Proteins captured by telomeric versus control DNA from Caenorhabditis elegans adult nuclear extracts

Concatenated biotinylated oligonucleotides carrying the C. elegans telomeric repeat (TTAGGC)n or a control repeat (AGGTCA)n were bound to streptavidin beads and incubated with nuclear-enriched extracts of gravid adult worms. Proteins retained on each bait were compared by label-free quantification. Proteins that prefer the telomeric bait are candidate telomere-binding factors, while general DNA binders should be retained equally by both baits.

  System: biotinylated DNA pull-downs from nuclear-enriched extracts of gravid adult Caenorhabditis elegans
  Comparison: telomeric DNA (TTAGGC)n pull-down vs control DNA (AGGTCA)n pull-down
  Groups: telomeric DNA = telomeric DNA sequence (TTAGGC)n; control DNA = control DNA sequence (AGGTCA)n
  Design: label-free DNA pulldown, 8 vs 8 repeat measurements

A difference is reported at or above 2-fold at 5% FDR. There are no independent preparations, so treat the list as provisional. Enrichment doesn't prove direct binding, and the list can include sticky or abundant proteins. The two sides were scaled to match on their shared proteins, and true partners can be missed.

Of 623 proteins tested, 47 were enriched.

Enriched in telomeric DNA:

| gene name | accession | name | fold change | consistent replicates |
| --- | --- | --- | --- | --- |
| dve-1 | Q86MI0 | Homeobox protein dve-1 | 130x | 4/4 |
| pot-2 | O45595 | Protection of telomeres homolog 2 | 88x | 8/8 |
| WBGene00020464 | T12E12.3 |  | 58x | 8/8 |
| T07F12.1 | Q22323 | Steroid-phosphate phosphatase | 51x | 4/4 |
| hrpk-1 | P91277 | Heterogeneous nuclear ribonucleoprotein K homolog | 28x | 5/6 |
| WBGene00000520 | R07E5.8a | ATP-dependent DNA helicase II subunit 2 | 11x | 8/8 |
| pot-1 | P42001 | Protection of telomeres homolog 1 | 8.3x | 8/8 |
| WBGene00000519 | Y47D3A.4 |  | 8x | 8/8 |
| F46H5.3 | Q10454 | Probable arginine kinase F46H5.3 | 7.7x | 5/5 |
| WBGene00011047 | R06A4.2 |  | 7.1x | 8/8 |
| let-418 | G5EBZ4 | Protein let-418 | 6.2x | 4/4 |
| alh-8 | P52713 | Probable methylmalonate-semialdehyde/malonate-semialdehyde dehydrogenase [acylating], mitochondrial | 5.4x | 4/4 |
| stl-1 | H2FLJ1 | Stomatin-like protein stl-1 | 4.7x | 4/4 |
| vdac-1 | Q21752 | Probable voltage-dependent anion-selective channel | 4.4x | 4/4 |
| WBGene00045237 | F39H2.5 |  | 4.4x | 8/8 |
| mdh-2 | O02640 | Malate dehydrogenase, mitochondrial | 4.2x | 4/4 |
| WBGene00011232 | R11A5.4a |  | 3.5x | 4/4 |
| WBGene00014095 | ZK829.4 | Glutamate dehydrogenase | 3.5x | 4/4 |
| atp-1 | Q9XXK1 | ATP synthase subunit alpha, mitochondrial | 3.5x | 8/8 |
| WBGene00001971 | Y48B6A.14 |  | 3.4x | 8/8 |
| vha-13 | Q9XW92 | V-type proton ATPase catalytic subunit A | 3.3x | 4/4 |
| aco-2 | P34455 | Probable aconitate hydratase, mitochondrial | 3x | 4/4 |
| WBGene00017166 | F01F1.12a | Fructose-bisphosphate aldolase 2 | 3x | 4/4 |
| hsp-60 | P50140 | Chaperonin homolog Hsp-60, mitochondrial | 2.7x | 4/4 |
| hsp-6 | P11141 | Heat shock protein hsp-6 | 2.7x | 4/4 |
| parp-1 | Q9N4H4 | Poly [ADP-ribose] polymerase 1 | 2.6x | 7/8 |
| WBGene00008506 | F01G10.1 |  | 2.6x | 4/4 |
| enol-1 | Q27527 | Enolase | 2.6x | 5/5 |
| vha-12 | Q19626 | V-type proton ATPase subunit B 1 | 2.5x | 4/4 |
| ZK1098.2 | P34601 | Uncharacterized protein ZK1098.2 | 2.5x | 8/8 |
| WBGene00009307 | F32A11.1 |  | 2.5x | 4/4 |
| hsp-3 | P27420 | Heat shock 70 kDa protein C | 2.5x | 4/4 |
| his-1 | P62784 | Histone H4 | 2.4x | 7/8 |
| cgh-1 | Q95YF3 | ATP-dependent RNA helicase cgh-1 | 2.4x | 4/4 |
| rack-1 | Q21215 | Small ribosomal subunit protein RACK1 | 2.4x | 7/8 |
| kynu-1 | Q18026 | Kynureninase | 2.3x | 4/4 |
| WBGene00017263 | F08F3.6 |  | 2.3x | 4/4 |
| eef-1G | P54412 | Probable elongation factor 1-gamma | 2.3x | 4/4 |
| eef-2 | P29691 | Elongation factor 2 | 2.3x | 8/8 |
| hsp-90 | Q18688 | Heat shock protein 90 | 2.3x | 8/8 |
| WBGene00010626 | K07C5.3 |  | 2.2x | 8/8 |
| gpd-2/gpd-3 | P17329 | Glyceraldehyde-3-phosphate dehydrogenase 2 | 2.1x | 8/8 |
| WBGene00020812 | T25G12.5 | Probable acyl-CoA dehydrogenase | 2.1x | 4/4 |
| ahcy-1 | P27604 | Adenosylhomocysteinase | 2.1x | 8/8 |
| ucr-1 | P98080 | Cytochrome b-c1 complex subunit 1, mitochondrial | 2.1x | 4/4 |

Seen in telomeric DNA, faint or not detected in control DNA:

| gene | accession | replicates detected |
| --- | --- | --- |
| WBGene00012674 | Y39B6A.12a | 8/8 |
| WBGene00019011 | F57C9.4b | 8/8 |

The most enriched proteins include the homeobox protein DVE-1, the single-stranded telomere binders POT-2 and POT-1, the paralogs TEBP-2 (WBGene00020464) and TEBP-1 (WBGene00011047), and the Ku heterodimer subunits. Further down, many abundant mitochondrial and metabolic enzymes are modestly enriched, which is more likely nonspecific carryover than telomere-specific binding. The eight replicates per bait are technical repeats from only two independent extracts.